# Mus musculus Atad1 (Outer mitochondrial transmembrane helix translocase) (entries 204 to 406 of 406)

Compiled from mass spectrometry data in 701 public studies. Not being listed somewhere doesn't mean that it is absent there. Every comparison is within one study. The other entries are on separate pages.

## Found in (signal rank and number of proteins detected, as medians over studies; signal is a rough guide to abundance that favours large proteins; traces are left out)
- RIL-175 cells | #1200 of 1900 (1 study)
- cortical cultures (Mus musculus with Human alphaherpesvirus 1) | #1800 of 4100 (1 study)
- posterior presomitic mesoderm | #2500 of 7400 (1 study)
- Hoxb8 progenitor cells | #2000 of 4800 (1 study)
- activated T cells | #1400 of 2300 (1 study)
- kidney glomerulus | #2700 of 8800 (1 study)
- spleen | #2400 of 6600 (11 studies, middle half 2100 to 2400)
- forearm bone | #2300 of 6400 (1 study)
- dentate gyrus | #2000 of 4700 (1 study)
- Pfa1 embryonic fibroblasts | #1300 of 1900 (1 study)
- lung tumor | #2200 of 5500 (1 study)
- liver sinusoidal endothelial cells | #2400 of 6500 (1 study)
- pancreatic cancer organoids | #2100 of 5100 (1 study)
- immortalized macrophages | #2100 of 4900 (1 study)
- GT1-7 cells | #1800 of 3700 (1 study)
- lung | #2300 of 5800 (17 studies, middle half 1900 to 2900)
- pelvis | #2300 of 6100 (1 study)
- Th17 cells | #2300 of 6000 (1 study)
- peritoneal macrophages | #2500 of 6800 (1 study)
- BMA3.1A7 cells | #2200 of 5500 (1 study)
- rectus femoris muscle | #1600 of 2700 (1 study)
- cortical cultures | #2000 of 4200 (1 study)
- colon (Mus musculus with Citrobacter rodentium) | #2100 of 4700 (1 study)
- glomerular endothelial cells | #2000 of 4000 (1 study)
- gastruloids | #2200 of 5000 (1 study)
- epididymal white adipose tissue | #2300 of 5500 (4 studies, 1300 to 2800)
- femur | #2500 of 6200 (1 study)
- pericytes | #2300 of 5000 (1 study)
- MEF cells | #2300 of 5100 (1 study)
- preosteoclasts | #2400 of 5600 (1 study)
- prefrontal cortex | #2500 of 5600 (4 studies, 2100 to 2900)
- marginal zone B cells | #2300 of 4900 (1 study)
- mast cells | #2700 of 6600 (1 study)
- splenic marginal zone B cells | #2300 of 4900 (1 study)
- head | #2600 of 5800 (1 study)
- aorta | #2200 of 4400 (3 studies, 1900 to 2300)
- pancreatic cancer cells | #2800 of 7100 (1 study)
- superior mesenteric artery | #1700 of 2400 (1 study)
- lymph node T cells | #2800 of 7000 (1 study)
- activated CD4+ T cells | #2400 of 4600 (2 studies, 1900 to 2800)
- gonadal white adipocytes | #3000 of 7600 (1 study)
- calvarial osteoblasts | #2400 of 4800 (1 study)
- muscle satellite cells | #1800 of 2700 (1 study)
- lineage-negative bone marrow cells | #2200 of 4000 (1 study)
- lymph node fibroblastic reticular cells | #1800 of 2800 (1 study)
- cortical GFP-negative cells | #2200 of 3900 (2 studies)
- Hoxb8-FL cells | #1800 of 2600 (1 study)
- 3T3-L1 adipocytes | #1900 of 3000 (1 study)
- bone marrow neutrophils | #2300 of 4100 (2 studies, 2100 to 2500)
- B cells | #2800 of 6000 (3 studies, 1500 to 3300)
- MutuDC cells | #2900 of 6400 (1 study)
- bone marrow monocytes | #2300 of 4100 (1 study)
- naive CD4+ T cells | #2200 of 3800 (2 studies, 1800 to 2700)
- hippocampal CA pyramidal cell layer | #2200 of 3800 (1 study)
- dentate gyrus granule cell layer | #2200 of 3700 (1 study)
- bone marrow-derived dendritic cells | #2100 of 3200 (1 study)
- Hoxb8-derived neutrophils | #2300 of 3900 (1 study)
- cortical thymic epithelial cells | #2000 of 2900 (1 study)
- peritoneal mast cells | #2500 of 4700 (1 study)
- submandibular gland | #2300 of 3900 (1 study)
- N9 microglia | #3000 of 6300 (1 study)
- nucleus accumbens | #2800 of 5400 (1 study)
- peritoneal exudate cells | #2700 of 4700 (1 study)
- iKras PDAC cells | #2800 of 5100 (1 study)
- lung fibroblasts | #3300 of 7100 (1 study)
- MH22a cells | #3100 of 6300 (1 study)
- sublingual gland | #2500 of 3900 (1 study)
- naive CD8+ T cells | #2700 of 4700 (2 studies, 2300 to 3100)
- blood basophils | #2400 of 3700 (1 study)
- cortical astrocytes | #3300 of 6500 (1 study)
- alveolar macrophages | #2600 of 4000 (1 study)
- pancreas | #3700 of 7400 (2 studies, 3500 to 3900)
- neocortex | #3600 of 5100 (1 study)

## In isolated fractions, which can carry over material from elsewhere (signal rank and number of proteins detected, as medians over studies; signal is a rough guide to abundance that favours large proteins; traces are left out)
- tail tendon, soluble fraction | #59 of 2600 (1 study)
- hippocampus, synaptic membranes | #270 of 2900 (1 study)
- cerebellum, synaptic membranes | #280 of 3000 (1 study)
- heart, membranes | #320 of 3800 (2 studies, 300 to 340)
- prefrontal cortex, synaptic membranes | #310 of 3100 (1 study)
- C2C12 cells, nucleus | #430 of 5800 (1 study)
- heart, integral membranes | #220 of 1100 (1 study)
- hippocampus, autophagic vesicles | #310 of 1800 (1 study)
- intestine, integral membranes | #360 of 1900 (1 study)
- heart, decellularized extracellular matrix | #420 of 2600 (1 study)
- heart, mitochondria | #300 of 1300 (6 studies, 260 to 370)
- GT1-7 cells, mitochondria | #500 of 3400 (1 study)
- kidney, extracted fraction | #420 of 2300 (1 study)
- brain and spinal cord, myelin | #580 of 4400 (1 study)
- kidney, integral membranes | #370 of 1700 (1 study)
- skeletal muscle, integral membranes | #300 of 1100 (1 study)
- neocortex, polysomes | #410 of 2000 (1 study)
- liver, mitochondria | #390 of 1700 (4 studies, 310 to 470)
- striatum, synaptic membranes | #520 of 3000 (1 study)
- spleen, integral membranes | #460 of 2200 (1 study)
- frontal cortex, synaptosomes | #540 of 3000 (1 study)
- embryonic stem cells, nucleus | #820 of 6700 (1 study)
- brown adipocytes, mitochondria | #590 of 3200 (1 study)
- kidney, mitochondria | #430 of 1600 (1 study)
- urinary bladder, integral membranes | #460 of 1800 (1 study)
- brain, mitochondria | #540 of 2500 (2 studies, 430 to 660)
- GT1-7 cells, light organelle pellet | #670 of 3500 (1 study)
- retina, membranes | #760 of 4200 (1 study)
- lung, integral membranes | #560 of 2200 (1 study)
- bone marrow, membranes | #1200 of 8500 (1 study)
- brown adipose tissue, mitochondria | #710 of 2900 (2 studies, 410 to 1000)
- small intestinal epithelial cells, membranes | #1100 of 6400 (1 study)
- inferior colliculus, synaptosome-enriched P2 fraction | #1000 of 4700 (1 study)
- mesothelial cells, membranes | #1200 of 6000 (1 study)
- cortical neuron soma, soma | #1200 of 5800 (1 study)
- striatum, synaptosomes | #1400 of 7800 (1 study)
- brain microvessels, microvascular fragments | #1500 of 9100 (1 study)
- liver, nuclear extract | #1300 of 6500 (1 study)
- hippocampus, synaptosomes | #1100 of 4900 (4 studies, 400 to 1300)
- cerebral cortex, synaptosomes | #1300 of 6400 (2 studies, 1200 to 1500)
- cerebral cortex, synaptoneurosomes | #1700 of 8600 (1 study)
- kidney, nuclear extract | #1600 of 7200 (1 study)
- brain, membranes | #1200 of 3900 (3 studies, 980 to 1200)
- liver, cytoplasm | #1500 of 6600 (1 study)
- cortical neuron neurites, neurites | #1300 of 4500 (1 study)
- stem cells, chromatin | #1400 of 4600 (1 study)
- heart left ventricle, soluble fraction | #1500 of 5500 (1 study)

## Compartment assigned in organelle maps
- mitochondrion | cortical neurons, primary neurons, liver, E14TG2a cells, RAW264.7 cells

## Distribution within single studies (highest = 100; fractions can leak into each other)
- kidney mitochondria 100, heart mitochondria 82, liver mitochondria 58, brown adipose tissue mitochondria 22
- kidney 100, thymus 33, spleen 27, lung 23
- MII oocytes 100, late 2-cell embryo 92, late 1-cell embryo 91, 8-cell embryo 81, down to blastocyst 47
- BV-2 cells 100, microglia 44, cultured microglia 43
- heart 100, brain 80, kidney 63, liver 48, down to lung 24
- dorsal spinal cord 100, dorsal root ganglion 79, paw skin 42, sciatic nerve 29
- fractions of neural stem cells: nucleus 100, whole 92, cytosol 44
- fractions of 4T1 cells: 2800 g pellet 100, blebbisomes 60, large extracellular vesicles 51, motile vesicles 47, down to small extracellular vesicles 6

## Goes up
- primary B cells from mouse lymph nodes, activated in culture; LPS + IL-4 stimulation vs naive: 3.2-fold (n=3)
- primary B cells from mouse lymph nodes; activated vs naive: 2.7-fold (n=3)
- CD19+ B cells sorted from lymph nodes of adult C57BL/6 mice; LPS and IL-4 (24 h) vs naive: 2.5-fold (n=3)
- splenic CD23+ B cells from mice, purified and stimulated in vitro; TLR9 ligand added vs none, in wild-type B cells stimulated with anti-IgM and anti-CD40: 1.4-fold (n=4)
- splenic CD23+ B cells from mice, purified and stimulated in vitro; TLR9 ligand added vs none, in Rock1 knockout B cells stimulated with anti-IgM and anti-CD40: 1.3-fold (n=4)
- B cells purified from lymph nodes of adult C57BL/6 mice; anti-CD40 (40 h) vs naive: 2.4-fold (n=3)
- B cells purified from lymph nodes of adult C57BL/6 mice; anti-CD40 + IL-4 (40 h) vs naive: 3-fold (n=3)
- B cells purified from lymph nodes of adult C57BL/6 mice; anti-IgM (40 h) vs naive: 2.7-fold (n=3)
- B cells purified from lymph nodes of adult C57BL/6 mice; anti-IgM + anti-CD40 (40 h) vs naive: 3-fold (n=3); this study has 2 more such comparisons
- crude mitochondrial fraction from brown adipose tissue of adult mice; cold (6 °C) for 24 h vs thermoneutrality (30 °C): 1.6-fold (n=3)
- primary CD4+ T cells from mice transduced with an empty vector; CD3/CD28 activation for 24 h vs non-stimulated, empty vector: 1.6-fold (n=4)
- cerebellar synaptosomes of postnatal day 14 mice; Cstb knockout vs wild type: 2.9-fold (n=5)
- mouse embryonic fibroblasts and early iPSC colonies during reprogramming with Yamanaka factors; CYLD-deficient vs wild-type, day 3 of reprogramming: 1.6-fold (n=3)
- mouse embryonic fibroblasts and early iPSC colonies during reprogramming with Yamanaka factors; CYLD-deficient vs wild-type, day 4 of reprogramming: 1.8-fold (n=3)
- mouse embryonic stem cells (E14TG2a) differentiated towards epiblast-like cells; 48 h of epiblast-like cell induction vs untreated: 2.5-fold (n=4)
- mouse embryonic stem cells (E14TG2a) differentiated towards epiblast-like cells; 72 h of epiblast-like cell induction vs untreated: 2.8-fold (n=4)
- mouse E14Tg2a embryonic stem cells; epiblast-like stem cells (72 h) vs 2iL ground state: 2.5-fold (n=3)
- mouse E14Tg2a embryonic stem cells; 2iL to serum/LIF for 1 day vs 2iL: 1.6-fold (n=3)
- mouse E14Tg2a embryonic stem cells; 2iL to serum/LIF for 3 days vs 2iL: 1.8-fold (n=3)
- mouse E14Tg2a embryonic stem cells; CHIR99021 only (PD0325901 withdrawn) for 1 day vs 2iL: 1.5-fold (n=3)
- epiblast-like cells differentiated for 48 h from mouse J1 embryonic stem cells vs naive mouse J1 embryonic stem cells cultured in 2i/LIF; epiblast-like cells (48 h differentiation) vs naive embryonic stem cells, both wild type: 1.6-fold (n=3)
- mouse embryonic stem cell-derived gastruloids; 48 h vs 0 h: 1.6-fold (n=3)
- mouse embryonic stem cell-derived gastruloids; 72 h vs 0 h: 1.7-fold (n=3)
- mouse embryonic stem cell-derived gastruloids; 96 h vs 0 h: 1.6-fold (n=3)
- immortalized mouse macrophages with CRISPR MARCKS knockout; LPS (6 h) vs untreated, in MARCKS knockout cells: 1.9-fold (n=3)
- immortalized mouse macrophages with CRISPR MARCKS knockout; LPS (24 h) vs untreated, in MARCKS knockout cells: 1.6-fold (n=3)
- kidney of C57BL/6J mice; 4 weeks vs 1 week of age: 2-fold (n=10)
- mitochondria isolated from liver of adult C3H/HeJ mice; DEN-induced tumor vs saline-treated liver: 1.9-fold (n=8)
- mouse MH22a hepatoma cells; tirapazamine-resistant subline (kept in 5 µM tirapazamine) vs parental line: 1.4-fold (n=3)
- naive CD4+ T cells purified from spleens of mice; 24 h activation with anti-CD3/CD28 vs resting, young mice: 2.3-fold (n=3)
- neocortex lysate of CD-1 mice; E15.5 vs E14: 1.7-fold (n=3)
- oocytes isolated from mouse ovaries; postnatal day 5 vs day 2: 2.3-fold (n=6)
- sorted male germ cells from mouse testis; zygotene vs leptotene spermatocytes: 1.5-fold (n=3)
- synaptic membrane fraction from striatum of mice; glutamatergic neuron-specific Fbxo7 knockout vs wild type: 1.5-fold (n=3)

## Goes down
- splenic follicular B cells from mice, sorted and activated in culture with anti-IgM and IL-4 for 24 h; Myc knockout vs control: 1.5-fold (n=3)
- blastocysts from C57BL/6J female x PWK/PhJ male mice, cultured in vitro from 8-cell embryos vs full-grown oocytes of C57BL/6J female mice; blastocyst vs full-grown oocyte: 1.7-fold (n=2)
- cerebellum of adult mice; insulin glargine vs vehicle, in Atm knockout: 2.6-fold (n=3)
- isolated colonic epithelial cells of mice; Citrobacter rodentium infection (14 days) vs uninfected, in epithelial Dhps-deleted mice: 1.6-fold (n=3)
- cultured primary cortical neurons from mouse embryos (DIV7); glutamate (240 min) vs untreated: 1.6-fold (n=3)
- cultured mouse cells with mutant ZNG1 vs cultured mouse cells with wild-type ZNG1; ZNG1 mutant vs wild type, both with Beng50: 1.6-fold (n=4)
- in vitro activated cytotoxic T lymphocytes from mouse, maintained in IL-2; Usp30 knockout vs wild type, IL-2 maintained: 2.4-fold (n=4)
- in vitro activated cytotoxic T lymphocytes from mouse, maintained in IL-2; Usp30 knockout vs wild type, both restimulated with anti-CD3 for 4.5 h: 2.2-fold (n=4)
- in vitro activated cytotoxic T lymphocytes from mouse, maintained in IL-2; Usp30 knockout vs wild type, both restimulated with anti-CD3 for 4.5 h plus cycloheximide: 2.4-fold (n=4)
- heart tissue of mice; heterozygous Chchd10 mutant knock-in vs wild type: 1.4-fold (n=4)
- hearts of mice; Rbm20-R636Q homozygous (DCM) vs wild type, both given PBS: 1.4-fold (n=4)
- NP-40 soluble fraction of left ventricles of 14-17 week old mice; Rbm20 P635L knock-in vs wild type: 1.4-fold (n=6)
- NP-40 soluble fraction of left ventricles of 14-17 week old mice; Rbm20 R636Q knock-in vs wild type: 1.4-fold (n=6)
- kidney of adult mice; unilateral ureteral obstruction vs sham operation: 2.3-fold (n=5)
- right ventricle of mice; Pkp2 conditional knockout vs control: 1.5-fold (n=5)
- sorted male germ cells from mouse testis; round spermatids vs late diplotene spermatocytes: 1.5-fold (n=3)

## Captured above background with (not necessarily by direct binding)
- streptavidin pull-downs of APEX2-biotinylated proteins from the striatum of adult mice with Anxa1-Cre-targeted dopamine axons; Anxa1-Cre APEX2 pull-down vs Cre-negative control, Lrrk2 G2019S vehicle: quantified only in G2019S vehicle (n=3)

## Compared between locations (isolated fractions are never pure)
- extracellular vesicles from mouse 4T1 breast cancer cells; MoVes vs small EVs: 4.8-fold higher (n=3)
- FACS-sorted cells from mouse embryonic stem cell-derived gastruloids; BFP-positive vs reporter-negative cells: 1.6-fold lower (n=3)
- FACS-sorted cells from mouse embryonic stem cell-derived gastruloids; RFP-positive vs reporter-negative cells: 1.5-fold lower (n=3)
- Mus musculus mitochondria; heart vs brown adipose tissue: 3.9-fold higher (n=5)
- Mus musculus; kidney vs brain: 1.4-fold higher (n=2)
- Mus musculus; liver vs brain: 1.4-fold higher (n=2)
- Mus musculus; lung vs kidney: 4.9-fold lower (n=3)
- Mus musculus nuclear extract; lung vs liver, ZT7: 2.1-fold lower (n=3)
- Mus musculus nuclear extract; lung vs liver, ZT10: 3-fold lower (n=3)
- Mus musculus; mesangial cells vs endothelial cells: 1.6-fold higher (n=5)
- mouse neural stem cells; nucleus vs cytosol: 2.2-fold higher (n=4)
- Mus musculus; pDC vs cDC2: 1.6-fold higher (n=4)
- Mus musculus; podocytes vs endothelial cells: 1.7-fold higher (n=5)
- Mus musculus; outer nuclear layer vs photoreceptor segments, in control mice: 3.7-fold lower (n=6)
- heart tissue of mice; right atrium vs right ventricle: 1.7-fold lower (n=3)
- Mus musculus T-cell blasts; TIS vs parental cell lysate: 4.5-fold lower (n=3)
- Mus musculus T-cell blasts; exosomes vs parental cell lysate: 14-fold lower (n=3)
- Mus musculus T-cell blasts; TIS vs parental cell lysate: 5.8-fold lower (n=3)
- Mus musculus T-cell blasts; exosomes vs parental cell lysate: quantified only in CD8 T cells (n=3)
- soleus muscle of mice, dissected into parts; tendon vs central muscle: 1.9-fold lower (n=4)

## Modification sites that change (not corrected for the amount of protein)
- S317 phosphorylation (Q9D5T0): ULK1/ULK2 double knockout mouse embryonic fibroblasts; human ULK1 re-expression vs vector control, both starved in HBSS: 2.9-fold higher (n=5)
- S317 phosphorylation (Q9D5T0): quiescent primary lung fibroblasts from mice, grown to confluence in culture; 32 °C vs 37 °C, both in 350 mOsm/l medium: 1.5-fold lower (n=2)
- S322 phosphorylation (Q9D5T0): liver of mice; long-acting glucagon analogue vs vehicle, chow diet: 1.6-fold higher (n=4)